== FA 44:1 ==

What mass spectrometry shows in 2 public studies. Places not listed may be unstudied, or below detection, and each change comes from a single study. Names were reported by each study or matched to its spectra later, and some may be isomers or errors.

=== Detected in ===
* feces (Mus musculus) | 1 study
* ear skin (Mus musculus) | 1 study

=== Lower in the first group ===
* Spade vs wild type at 10 weeks — ear skin of mice at 10 weeks of age — 2.6-fold (n=3)